Proteome of mouse cytotoxic T lymphocyte extracellular vesicles eluted at low salt from an anion-exchange column (rows 1–255 of 1534)

CD8+ cytotoxic T cells were raised from the spleens of DUC18 T-cell-receptor transgenic mice by stimulating with an ERK2-derived peptide and then IL-2, in medium containing vesicle-depleted fetal calf serum. Vesicles in the culture supernatant that passed a 0.22 µm filter were bound to a DEAE anion-exchange column. This sample is the population eluted at low NaCl (0.15–0.3 M), which the study proposes as the exosome-rich fraction, as opposed to a more negatively charged microvesicle-like population eluted at higher salt.

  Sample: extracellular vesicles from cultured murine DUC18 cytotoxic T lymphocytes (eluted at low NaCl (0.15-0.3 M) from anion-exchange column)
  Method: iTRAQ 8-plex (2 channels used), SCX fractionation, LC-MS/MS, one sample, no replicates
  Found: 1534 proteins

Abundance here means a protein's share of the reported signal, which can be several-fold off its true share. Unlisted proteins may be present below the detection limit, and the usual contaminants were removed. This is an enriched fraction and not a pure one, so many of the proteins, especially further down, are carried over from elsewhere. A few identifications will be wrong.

rank,symbol,protein name,share (ppm),usual location
1,Msn,Moesin,56000,cell membrane and cytoplasm
2,Actb,"Actin, cytoplasmic 1",52000,cytoplasm and cytoskeleton
3,Hspa8,Heat shock cognate 71 kDa protein,22000,cytoplasm and melanosome
4,Thy1,Thy-1 membrane glycoprotein,21000,cell membrane
5,Pdcd6ip,Programmed cell death 6-interacting protein,21000,cytoplasm and cytosol
6,Itgb2,Integrin beta-2,21000,cell membrane and membrane raft
7,Ezr,Ezrin,20000,apical cell membrane and cell projection
8,H2-K1,"H-2 class I histocompatibility antigen, K-D alpha chain",17000,membrane
9,Itgal,Integrin alpha-L,17000,cell membrane
10,Rps27a,Ubiquitin-ribosomal protein eS31 fusion protein,15000,cytoplasm and nucleus
11,Eno1,Alpha-enolase,15000,cytoplasm and cell membrane
12,Ptprc,Receptor-type tyrosine-protein phosphatase C,14000,cell membrane and membrane raft
13,P04224,"H-2 class II histocompatibility antigen, E-K alpha chain",14000,membrane
14,H2-D1,"H-2 class I histocompatibility antigen, D-D alpha chain",13000,membrane
15,Rap1b,Ras-related protein Rap-1b,13000,cell membrane and cytoplasm
16,Anxa6,Annexin A6,13000,cytoplasm and melanosome
17,Myh9,Myosin-9,12000,cytoplasm and cytoskeleton
18,Eef1a1,Elongation factor 1-alpha 1,8100,cytoplasm and nucleus
19,Pkm,Pyruvate kinase PKM,7700,cytoplasm and nucleus
20,Ehd1,EH domain-containing protein 1,7600,recycling endosome membrane and early endosome membrane
21,Cfl1,Cofilin-1,7600,nucleus and cytoplasm
22,Il2ra,Interleukin-2 receptor subunit alpha,7300,membrane
23,Rdx,Radixin,7000,cell membrane and cytoplasm
24,Rac2,Ras-related C3 botulinum toxin substrate 2,6900,cytoplasm and membrane
25,Slc1a5,Neutral amino acid transporter B(0),6900,cell membrane and melanosome
26,Gapdh,Glyceraldehyde-3-phosphate dehydrogenase,6500,cytoplasm and cytosol
27,Tln1,Talin-1,6300,cell projection and ruffle membrane
28,Aldoa,Fructose-bisphosphate aldolase A,6000,cytoplasm and myofibril
29,Gzmb,"Granzyme B(G,H)",5600,secreted and cytolytic granule
30,Glipr2,Golgi-associated plant pathogenesis-related protein 1,5600,Golgi
31,Gsn,Gelsolin,5600,cytoplasm and cytoskeleton
32,Coro1a,Coronin-1A,5200,cytoplasm and cytoskeleton
33,Pgk1,Phosphoglycerate kinase 1,5100,cytoplasm and cytosol
34,Bsg,Basigin,5100,cell membrane and photoreceptor inner segment
35,Lck,Proto-oncogene tyrosine-protein kinase LCK,5100,cell membrane and cytoplasm
36,H4c1,Histone H4,5000,nucleus and chromosome
37,Ppia,Peptidyl-prolyl cis-trans isomerase A,4900,cytoplasm and secreted
38,Tubb4b,Tubulin beta-4B chain,4900,cytoplasm and cytoskeleton
39,Hsp90aa1,Heat shock protein HSP 90-alpha,4900,nucleus and cytoplasm
40,Eef2,Elongation factor 2,4800,cytoplasm and nucleus
41,Cd82,CD82 antigen,4600,cell membrane and cytoplasmic vesicle
42,Slc2a3,"Solute carrier family 2, facilitated glucose transporter member 3",4500,cell membrane and perikaryon
43,Tfrc,Transferrin receptor protein 1,4300,cell membrane and melanosome
44,Ifitm2,Interferon-induced transmembrane protein 2,4300,cell membrane and lysosome
45,Cd247,T-cell surface glycoprotein CD3 zeta chain,4300,cell membrane
46,H1-2,Histone H1.2,4200,nucleus and chromosome
47,Csnk1g3,Casein kinase I isoform gamma-3,4100,cytoplasm
48,Hsp90ab1,Heat shock protein HSP 90-beta,4000,cytoplasm and melanosome
49,Spn,Leukosialin,3800,membrane and cell projection
50,Atp1a1,Sodium/potassium-transporting ATPase subunit alpha-1,3500,cell membrane and basolateral cell membrane
51,Icam1,Intercellular adhesion molecule 1,3400,membrane
52,Gnai2,Guanine nucleotide-binding protein G(i) subunit alpha-2,3400,cytoplasm and cytoskeleton
53,Alpl,"Alkaline phosphatase, tissue-nonspecific isozyme",3400,cell membrane and extracellular vesicle membrane
54,Tpi1,Triosephosphate isomerase,3400,cytoplasm
55,Myo1g,Unconventional myosin-Ig,3300,cell membrane and cell projection
56,H312,Histone H3.2,3300,nucleus and chromosome
57,Cd3g,T-cell surface glycoprotein CD3 gamma chain,3200,membrane
58,Dock10,Dedicator of cytokinesis protein 10,3200,nucleus and cytoplasm
59,Slc3a2,Amino acid transporter heavy chain SLC3A2,3200,apical cell membrane and cell membrane
60,Thbs1,Thrombospondin-1,3200,secreted and cell surface
61,Cdc42,Cell division control protein 42 homolog,3100,cell membrane and midbody
62,H2-L,"H-2 class I histocompatibility antigen, L-D alpha chain",3100,membrane
63,Rhoa,Transforming protein RhoA,3000,cell membrane and cytoplasm
64,Sdcbp,Syntenin-1,3000,cell junction and focal adhesion
65,Serpinf1,Pigment epithelium-derived factor,2900,secreted and melanosome
66,Nherf1,Na(+)/H(+) exchange regulatory cofactor NHE-RF1,2900,cytoplasm and apical cell membrane
67,Ldha,L-lactate dehydrogenase A chain,2900,cytoplasm
68,Slc2a1,"Solute carrier family 2, facilitated glucose transporter member 1",2800,cell membrane and photoreceptor inner segment
69,H2-Ab1,"H-2 class II histocompatibility antigen, A-D beta chain",2800,membrane
70,Ubash3a,Ubiquitin-associated and SH3 domain-containing protein A,2700,cytoplasm and nucleus
71,Ywhaz,14-3-3 protein zeta/delta,2700,cytoplasm and melanosome
72,Lcp1,Plastin-2,2700,cytoplasm and cytoskeleton
73,Cd44,CD44 antigen,2700,cell membrane and cell projection
74,Calm2,Calmodulin-2,2600,cytoplasm and cytoskeleton
75,Cltc,Clathrin heavy chain 1,2500,cytoplasmic vesicle membrane and membrane
76,Tsg101,Tumor susceptibility gene 101 protein,2500,cytoplasm and early endosome membrane
77,Anxa2,Annexin A2,2500,secreted and extracellular space
78,Slc44a2,Choline transporter-like protein 2,2400,cell membrane and mitochondrion
79,Itgb3,Integrin beta-3,2400,cell membrane and cell projection
80,Stk10,Serine/threonine-protein kinase 10,2400,cell membrane
81,Cct8,T-complex protein 1 subunit theta,2400,cytoplasm and cytoskeleton
82,Ces1c,Carboxylesterase 1C,2400,endoplasmic reticulum
83,Cct2,T-complex protein 1 subunit beta,2300,cytoplasm
84,B2m,Beta-2-microglobulin,2300,secreted
85,Tuba4a,Tubulin alpha-4A chain,2200,cytoplasm and cytoskeleton
86,H2bc7,Histone H2B type 1-F/J/L,2200,nucleus and chromosome
87,Rab8a,Ras-related protein Rab-8A,2100,cell membrane and Golgi
88,Cct5,T-complex protein 1 subunit epsilon,2100,cytoplasm and cytoskeleton
89,Cct4,T-complex protein 1 subunit delta,2000,cytoplasm and melanosome
90,Lgals1,Galectin-1,2000,secreted and extracellular space
91,Itgb1,Integrin beta-1,2000,cell membrane and cell projection
92,Rpl7,Large ribosomal subunit protein uL30,2000,cytoplasm
93,Wdr1,WD repeat-containing protein 1,2000,cytoplasm and cytoskeleton
94,Adam10,Disintegrin and metalloproteinase domain-containing protein 10,1900,cell membrane and Golgi
95,Rpl3,Large ribosomal subunit protein uL3,1900,nucleus and nucleolus
96,Fmnl1,Formin-like protein 1,1900,cytoplasm and cell membrane
97,Ehd4,EH domain-containing protein 4,1800,early endosome membrane and recycling endosome membrane
98,Dip2b,Disco-interacting protein 2 homolog B,1800,cell projection and dendrite
99,Clic1,Chloride intracellular channel protein 1,1800,nucleus and cytoplasm
100,Iqgap1,Ras GTPase-activating-like protein IQGAP1,1800,cell membrane and nucleus
101,Cib1,Calcium and integrin-binding protein 1,1800,membrane and cell membrane
102,Tagln2,Transgelin-2,1700,
103,Rpl13,Large ribosomal subunit protein eL13,1700,cytoplasm
104,Cd8b,T-cell surface glycoprotein CD8 beta chain,1700,membrane
105,Mif,Macrophage migration inhibitory factor,1700,secreted and cytoplasm
106,Cct3,T-complex protein 1 subunit gamma,1700,cytoplasm
107,Flna,Filamin-A,1700,cytoplasm and cell cortex
108,Eif4a1,Eukaryotic initiation factor 4A-I,1600,cytoplasm and perinuclear region
109,Slc16a3,Monocarboxylate transporter 4,1600,cell membrane and basolateral cell membrane
110,P01915,"H-2 class II histocompatibility antigen, E-D beta chain",1600,membrane
111,Ywhab,14-3-3 protein beta/alpha,1600,cytoplasm and melanosome
112,Rap1a,Ras-related protein Rap-1A,1600,cell membrane and cell junction
113,Cd5,T-cell surface glycoprotein CD5,1500,cell membrane
114,Chmp4b,Charged multivesicular body protein 4b,1500,cytoplasm and cytosol
115,Eef1g,Elongation factor 1-gamma,1500,
116,Gzma,Granzyme A,1500,secreted and cytoplasmic granule
117,Cd47,Leukocyte surface antigen CD47,1500,cell membrane
118,Cd28,T-cell-specific surface glycoprotein CD28,1500,cell membrane
119,Q8C708,Transmembrane protein C16orf54 homolog,1500,membrane
120,Igsf8,Immunoglobulin superfamily member 8,1500,cell membrane
121,Vps28,Vacuolar protein sorting-associated protein 28 homolog,1500,cell membrane and late endosome membrane
122,Trac,T-cell receptor alpha chain constant,1400,cell membrane
123,Fasn,Fatty acid synthase,1400,cytoplasm and melanosome
124,Tcp1,T-complex protein 1 subunit alpha,1400,cytoplasm and cytosol
125,Rps2,Small ribosomal subunit protein uS5,1400,cytoplasm and nucleus
126,Rhog,Rho-related GTP-binding protein RhoG,1400,cell membrane
127,Tmsb4x,Thymosin beta-4,1400,cytoplasm and cytoskeleton
128,Pgam1,Phosphoglycerate mutase 1,1400,
129,Fermt3,Fermitin family homolog 3,1400,cell projection and podosome
130,Cd2,T-cell surface antigen CD2,1400,cell membrane
131,Ehd3,EH domain-containing protein 3,1400,recycling endosome membrane and cell membrane
132,Cep55,Centrosomal protein of 55 kDa,1400,cytoplasm and cytoskeleton
133,H2ax,Histone H2AX,1300,nucleus and chromosome
134,Rpl4,Large ribosomal subunit protein uL4,1300,cytoplasm
135,Pfn1,Profilin-1,1300,cytoplasm and cytoskeleton
136,Emb,Embigin,1200,cell membrane and synapse
137,Selplg,P-selectin glycoprotein ligand 1,1200,cell membrane
138,Vps37b,Vacuolar protein sorting-associated protein 37B,1200,late endosome membrane
139,Gng2,Guanine nucleotide-binding protein G(I)/G(S)/G(O) subunit gamma-2,1200,cell membrane
140,Rps4x,Small ribosomal subunit protein eS4,1200,cytoplasm and nucleus
141,Uba1,Ubiquitin-like modifier-activating enzyme 1,1200,cytoplasm and mitochondrion
142,Itgav,Integrin alpha-V,1200,cell membrane and cell junction
143,Cd6,T-cell differentiation antigen CD6,1200,cell membrane
144,Slc16a1,Monocarboxylate transporter 1,1200,cell membrane and basolateral cell membrane
145,Fbln1,Fibulin-1,1200,secreted and extracellular space
146,Rab35,Ras-related protein Rab-35,1200,cell membrane and membrane
147,Rpl18a,Large ribosomal subunit protein eL20,1100,cytoplasm
148,Cnp,"2',3'-cyclic-nucleotide 3'-phosphodiesterase",1100,membrane and melanosome
149,Rps3a,Small ribosomal subunit protein eS1,1100,cytoplasm and nucleus
150,Pstpip1,Proline-serine-threonine phosphatase-interacting protein 1,1100,cytoplasm and perinuclear region
151,Rab8b,Ras-related protein Rab-8B,1100,cell membrane and cytoplasmic vesicle
152,H2-Aa,"H-2 class II histocompatibility antigen, A-D alpha chain",1100,membrane
153,Top2a,DNA topoisomerase 2-alpha,1100,cytoplasm and nucleus
154,Mocs3,Adenylyltransferase and sulfurtransferase MOCS3,1100,cytoplasm and cytosol
155,Tkt,Transketolase,1100,
156,Pacsin2,Protein kinase C and casein kinase substrate in neurons protein 2,1100,cytoplasm and cytoskeleton
157,Ly9,T-lymphocyte surface antigen Ly-9,1100,membrane and cell membrane
158,Itga6,Integrin alpha-6,1000,cell membrane
159,Actn4,Alpha-actinin-4,1000,nucleus and cytoplasm
160,Cd48,CD48 antigen,1000,cell membrane and membrane raft
161,Fn1,Fibronectin,1000,secreted and extracellular space
162,Comp,Cartilage oligomeric matrix protein,1000,secreted and extracellular space
163,Cd3d,T-cell surface glycoprotein CD3 delta chain,1000,membrane
164,Cd3e,T-cell surface glycoprotein CD3 epsilon chain,1000,cell membrane
165,Rps18,Small ribosomal subunit protein uS13,970,cytoplasm
166,Cblb,E3 ubiquitin-protein ligase CBL-B,970,cytoplasm
167,Tmc6,Transmembrane channel-like protein 6,950,endoplasmic reticulum
168,Eif3a,Eukaryotic translation initiation factor 3 subunit A,950,cytoplasm and cytoskeleton
169,Cr1l,Complement component receptor 1-like protein,910,membrane
170,Srgap2,SLIT-ROBO Rho GTPase-activating protein 2,910,cell membrane and cell projection
171,Rab11b,Ras-related protein Rab-11B,910,recycling endosome membrane and cytoplasmic vesicle
172,Sit1,Signaling threshold-regulating transmembrane adapter 1,910,cell membrane
173,Anxa11,Annexin A11,900,cytoplasm and melanosome
174,Actr3,Actin-related protein 3,900,cytoplasm and cytoskeleton
175,Cd8a,T-cell surface glycoprotein CD8 alpha chain,900,cell membrane
176,Rpl13a,Large ribosomal subunit protein uL13,900,cytoplasm
177,Ahcy,Adenosylhomocysteinase,890,cytoplasm and melanosome
178,Rps8,Small ribosomal subunit protein eS8,890,cytoplasm and membrane
179,Myl6,Myosin light polypeptide 6,890,
180,Notch1,Neurogenic locus notch homolog protein 1,880,cell membrane and late endosome membrane
181,Ddx5,Probable ATP-dependent RNA helicase DDX5,880,nucleus and nucleolus
182,Sell,L-selectin,870,cell membrane
183,Actr2,Actin-related protein 2,870,cytoplasm and cytoskeleton
184,Cyfip2,Cytoplasmic FMR1-interacting protein 2,850,cytoplasm and nucleus
185,Ran,GTP-binding nuclear protein Ran,850,nucleus and cytoplasm
186,Rpl5,Large ribosomal subunit protein uL18,830,cytoplasm and nucleus
187,Cotl1,Coactosin-like protein,830,cytoplasm and cytoskeleton
188,Cap1,Adenylyl cyclase-associated protein 1,820,cell membrane
189,Basp1,Brain acid soluble protein 1,810,cell membrane and cell projection
190,Rpl10,Large ribosomal subunit protein uL16,810,cytoplasm
191,Lrp1,Prolow-density lipoprotein receptor-related protein 1,800,cell membrane and membrane
192,Ttyh3,Protein tweety homolog 3,800,cell membrane
193,Entpd1,Ectonucleoside triphosphate diphosphohydrolase 1,800,membrane and caveola
194,Rras2,Ras-related protein R-Ras2,790,cell membrane and Golgi
195,Arhgdib,Rho GDP-dissociation inhibitor 2,790,cytoplasm and cytosol
196,Rpl8,Large ribosomal subunit protein uL2,780,cytoplasm
197,Zdhhc5,Palmitoyltransferase ZDHHC5,770,cell membrane
198,Eif5a,Eukaryotic translation initiation factor 5A-1,770,cytoplasm and nucleus
199,Rpl26,Large ribosomal subunit protein uL24,770,cytoplasm
200,Tpm3,Tropomyosin alpha-3 chain,760,cytoplasm and cytoskeleton
201,Eif3c,Eukaryotic translation initiation factor 3 subunit C,760,cytoplasm
202,Cyrib,CYFIP-related Rac1 interactor B,760,membrane and mitochondrion
203,Flot2,Flotillin-2,750,cell membrane and membrane
204,Cndp2,Cytosolic non-specific dipeptidase,750,cytoplasm
205,Dock11,Dedicator of cytokinesis protein 11,750,
206,Tmc8,Transmembrane channel-like protein 8,740,endoplasmic reticulum and Golgi
207,Fxr1,RNA-binding protein FXR1,740,cytoplasm and cytoplasmic ribonucleoprotein granule
208,Hcls1,Hematopoietic lineage cell-specific protein,730,mitochondrion
209,Ncl,Nucleolin,730,nucleus and nucleolus
210,Rps3,Small ribosomal subunit protein uS3,720,cytoplasm and nucleus
211,Tubb5,Tubulin beta-5 chain,720,cytoplasm and cytoskeleton
212,P01851,T-cell receptor beta-2 chain C region,720,membrane
213,Anxa7,Annexin A7,710,
214,Rps9,Small ribosomal subunit protein uS4,710,cytoplasm and nucleus
215,Pfkp,"ATP-dependent 6-phosphofructokinase, platelet type",710,cytoplasm
216,Gnb1,Guanine nucleotide-binding protein G(I)/G(S)/G(T) subunit beta-1,710,
217,Gna13,Guanine nucleotide-binding protein subunit alpha-13,700,membrane and melanosome
218,Gdi2,Rab GDP dissociation inhibitor beta,700,cytoplasm and membrane
219,Cd37,Leukocyte antigen CD37,690,cell membrane
220,Ist1,IST1 homolog,680,cytoplasmic vesicle and cytoplasm
221,Arrdc1,Arrestin domain-containing protein 1,680,cell membrane
222,Capzb,F-actin-capping protein subunit beta,670,cytoplasm and cytoskeleton
223,Lag3,Lymphocyte activation gene 3 protein,670,cell membrane and secreted
224,Cct6a,T-complex protein 1 subunit zeta,660,cytoplasm
225,Chmp1b1,Charged multivesicular body protein 1B1,660,cytoplasm and cytosol
226,Kras,GTPase KRas,650,cell membrane and endomembrane system
227,C4b,Complement C4-B,650,secreted and cell surface
228,Postn,Periostin,650,Golgi and secreted
229,Hnrnpu,Heterogeneous nuclear ribonucleoprotein U,650,nucleus and chromosome
230,Prpf8,Pre-mRNA-processing-splicing factor 8,650,nucleus
231,Flot1,Flotillin-1,650,cell membrane and endosome
232,Vars1,Valine--tRNA ligase,640,
233,Rps11,Small ribosomal subunit protein uS17,640,cytoplasm and nucleus
234,Arf6,ADP-ribosylation factor 6,630,cytoplasm and cytosol
235,Rps23,Small ribosomal subunit protein uS12,630,cytoplasm and cytosol
236,Mthfd1,"C-1-tetrahydrofolate synthase, cytoplasmic",620,cytoplasm
237,Tuba1c,Tubulin alpha-1C chain,620,cytoplasm and cytoskeleton
238,Rpl14,Large ribosomal subunit protein eL14,610,cytoplasm
239,Ddx21,Nucleolar RNA helicase 2,610,nucleus and nucleolus
240,Zap70,Tyrosine-protein kinase ZAP-70,600,cytoplasm and cell membrane
241,Top1,DNA topoisomerase 1,590,nucleus and nucleolus
242,Anxa5,Annexin A5,590,
243,Vcl,Vinculin,590,cell membrane and cell junction
244,Gnas,Guanine nucleotide-binding protein G(s) subunit alpha isoforms short,590,cell membrane
245,Ddx3x,ATP-dependent RNA helicase DDX3X,590,cell membrane and nucleus
246,Rab5c,Ras-related protein Rab-5C,580,cell membrane and early endosome membrane
247,Rab10,Ras-related protein Rab-10,580,cytoplasmic vesicle membrane and Golgi
248,Ppp1ca,Serine/threonine-protein phosphatase PP1-alpha catalytic subunit,580,cytoplasm and nucleus
249,Rpl15,Large ribosomal subunit protein eL15,580,cytoplasm
250,Ywhae,14-3-3 protein epsilon,580,nucleus and cytoplasm
251,Arf3,ADP-ribosylation factor 3,570,Golgi and cytoplasm
252,Pcbp1,Poly(rC)-binding protein 1,570,nucleus and cytoplasm
253,Mink1,Misshapen-like kinase 1,570,cytoplasm and postsynaptic density
254,Park7,Parkinson disease protein 7 homolog,570,cell membrane and cytoplasm
255,S100a4,Protein S100-A4,570,secreted and nucleus

The most abundant proteins are those expected on T-cell-derived vesicles: the ERM proteins moesin, ezrin and radixin, actin, Hsc70, the ESCRT-associated exosome marker Alix (Pdcd6ip), the LFA-1 integrin chains (Itgal, Itgb2), Thy-1, MHC class I, CD45 and the IL-2 receptor alpha chain. Cytotoxic effector and signalling proteins such as granzyme B, Lck and CD3 zeta also rank high, which fits activated CD8+ T cells as the source. The cultures began as whole splenocytes, so MHC class II may come from antigen-presenting cells rather than the T cells themselves, and some serum-derived proteins from the bovine serum in the medium may be assigned to their mouse counterparts.